Staphylococcus aureus SAOUHSC_00924 – ABC transmembrane type-1 domain-containing protein

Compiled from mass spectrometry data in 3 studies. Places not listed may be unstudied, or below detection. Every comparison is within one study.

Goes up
Staphylococcus aureus NCTC 8325 cells grown in B medium; sorafenib-resistant isolate (3rd) vs wild type: 21x (n=4)
ciprofloxacin-resistant Staphylococcus aureus (strain NCTC 8325 background); A549 cell infection environment vs TSB medium: 14x (n=3)
ciprofloxacin-sensitive Staphylococcus aureus (strain NCTC 8325 background); A549 cell infection environment vs TSB medium: 3.4x (n=3)

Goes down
ciprofloxacin-resistant Staphylococcus aureus (strain NCTC 8325 background) vs ciprofloxacin-sensitive Staphylococcus aureus (strain NCTC 8325 background); ciprofloxacin-resistant vs ciprofloxacin-sensitive strain, both in TSB medium: 2.1x (n=3)
Staphylococcus aureus USA300 JE2 strains grown in Mueller-Hinton broth; monensin-resistant mutant 2 vs susceptible parent strain: 3x (n=2)
Staphylococcus aureus USA300 JE2 strains grown in Mueller-Hinton broth; monensin-resistant mutant 3 vs susceptible parent strain: 2.5x (n=2)
Staphylococcus aureus USA300 JE2 strains grown in Mueller-Hinton broth; monensin-resistant mutant 4 vs susceptible parent strain: 3.9x (n=2)